== gyrB (DNA gyrase subunit B) in Citrobacter rodentium ==

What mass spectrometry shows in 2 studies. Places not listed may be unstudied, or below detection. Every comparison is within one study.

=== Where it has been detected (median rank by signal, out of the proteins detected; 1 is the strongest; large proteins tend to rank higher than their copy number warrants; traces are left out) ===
- colon epithelium (Mus musculus with Citrobacter rodentium); #4300 of 6300 (1 study)

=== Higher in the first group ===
- wild-type C. rodentium-attached cells (6 dpi) vs uninfected, in EpCAM+ colonic epithelial cells sorted from distal colon of C57BL/6 mice: 15× (n=3)
- CRM12 C. rodentium-attached cells (6 dpi) vs uninfected, in EpCAM+ colonic epithelial cells sorted from distal colon of C57BL/6 mice: 5.5× (n=3)
- C. rodentium-attached vs non-attached cells, wild-type infection at 6 dpi, in EpCAM+ colonic epithelial cells sorted from distal colon of C57BL/6 mice: 8.1× (n=3)
- C. rodentium-attached vs non-attached cells, CRM12 infection at 6 dpi, in EpCAM+ colonic epithelial cells sorted from distal colon of C57BL/6 mice: 3.6× (n=3)